# Elp1 (Elongator complex protein 1), Rattus norvegicus

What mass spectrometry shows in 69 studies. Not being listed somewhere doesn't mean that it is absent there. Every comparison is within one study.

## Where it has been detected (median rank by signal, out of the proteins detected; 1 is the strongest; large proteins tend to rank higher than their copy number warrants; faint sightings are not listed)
- heart primordium [no. 360 of 7200 (1 study)]
- primitive heart tube [no. 400 of 7100 (1 study)]
- neurointermediate lobe of pituitary [no. 610 of 7000 (1 study)]
- lateral septum [no. 540 of 3800 (1 study)]
- INS-1E cells [no. 780 of 6300 (2 studies, 370 to 1200)]
- RCS cells [no. 630 of 3400 (1 study)]
- INS-1 832/13 cells [no. 620 of 3200 (1 study)]
- cortical neurons [no. 820 of 4700 (1 study)]
- medial amygdala [no. 870 of 4500 (1 study)]
- astrocytes [no. 820 of 3700 (1 study)]
- thymus [no. 950 of 3800 (1 study)]
- frontal cortex [no. 1300 of 5800 (2 studies, 760 to 1700)]
- ovary [no. 890 of 2400 (1 study)]
- nucleus accumbens [no. 1500 of 5900 (2 studies, 1300 to 1600)]
- spinal cord [no. 1500 of 6200 (3 studies, 490 to 2800)]
- NR8383 cells [no. 1500 of 6000 (1 study)]
- prostate [no. 1300 of 3900 (1 study)]
- INS-1 cells [no. 1500 of 5000 (1 study)]
- oligodendrocyte precursor cells [no. 1300 of 3400 (1 study)]
- C6 cells [no. 820 of 1300 (1 study)]
- cardiomyocytes [no. 1300 of 3000 (1 study)]
- hippocampus [no. 1600 of 4600 (8 studies, middle half 1300 to 1900)]
- cerebral cortex [no. 1500 of 3900 (1 study)]
- heart left ventricle [no. 1500 of 3400 (3 studies, 1200 to 2100)]
- neocortex [no. 1500 of 3300 (1 study)]
- lung [no. 1900 of 5100 (3 studies, 1500 to 2300)]
- heart ventricle [no. 1300 of 2100 (1 study)]
- PC12 cells [no. 1700 of 3600 (3 studies, 750 to 2500)]
- brain [no. 1600 of 3000 (8 studies, middle half 1100 to 1700)]
- bone marrow mesenchymal stromal cells [no. 2600 of 7300 (1 study)]
- cerebellum molecular layer [no. 2200 of 5100 (1 study)]
- cardiac fibroblasts [no. 1600 of 2800 (1 study)]
- spleen [no. 1600 of 2600 (1 study)]
- cultured neuronal cells [no. 2500 of 6300 (1 study)]
- glomerulus [no. 2500 of 6200 (1 study)]
- kidney [no. 2500 of 6200 (4 studies, 2000 to 2600)]
- heart [no. 2200 of 4600 (5 studies, 1400 to 2300)]
- medial prefrontal cortex [no. 2200 of 4500 (1 study)]
- testis [no. 1900 of 3000 (4 studies, 1600 to 2100)]
- submandibular gland [no. 2400 of 4700 (1 study)]
- trigeminal ganglion [no. 2500 of 4800 (1 study)]
- cerebellar white matter [no. 2500 of 4900 (1 study)]
- skeletal muscle [no. 2100 of 3400 (1 study)]
- liver [no. 2200 of 3400 (5 studies, 180 to 2700)]
- atrial cardiomyocytes [no. 2600 of 4400 (1 study)]
- kidney tubules [no. 3300 of 5900 (1 study)]

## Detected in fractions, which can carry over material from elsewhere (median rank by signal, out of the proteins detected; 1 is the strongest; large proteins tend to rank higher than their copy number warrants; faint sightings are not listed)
- INS-1E cells, cytoplasm [no. 150 of 6800 (1 study)]
- INS-1E cells, membranes [no. 710 of 9300 (1 study)]
- cultured neurons, membranes [no. 430 of 2300 (1 study)]
- frontal cortex, synaptosomes [no. 920 of 6700 (1 study)]
- brain, synaptic vesicles [no. 740 of 3200 (1 study)]
- INS-1E cells, nucleus [no. 1600 of 9300 (1 study)]

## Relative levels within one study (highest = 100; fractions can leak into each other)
- tumor cell spheroids 100, microvascular fragment spheroids 75, angiotumoroids 32
- fractions of INS-1E cells: cytoplasm 100, whole 32, membranes 15, nucleus 7

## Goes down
- angiotumoroids of primary rat breast tumor cells co-cultured with adipose-derived microvascular fragments in low-attachment culture vs spheroids of primary rat breast tumor cells grown in low-attachment culture | angiotumoroid (tumor cells plus microvascular fragments) vs tumor cell spheroid | 2.8-fold (n=4)
- angiotumoroids of primary rat breast tumor cells co-cultured with adipose-derived microvascular fragments in low-attachment culture vs spheroids of rat adipose-derived microvascular fragments grown in low-attachment culture | angiotumoroid (tumor cells plus microvascular fragments) vs microvascular fragment spheroid | 2.3-fold (n=4)

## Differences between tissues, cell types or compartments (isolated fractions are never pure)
- Rattus norvegicus | cardiac fibroblasts vs cardiomyocytes | 1.7-fold lower (n=3)
- Rattus norvegicus INS-1E cells | cytoplasm vs total lysate | 2.3-fold higher (n=3)
- Rattus norvegicus INS-1E cells | membrane fraction vs total lysate | 2.6-fold lower (n=3)
- Rattus norvegicus INS-1E cells | nucleus vs total lysate | 5-fold lower (n=3)
- Rattus norvegicus | tubules vs glomeruli, after ex vivo perifusion | 2.1-fold lower (n=3)
- Rattus norvegicus | liver vs brain | 2.7-fold lower (n=8, technical repeats)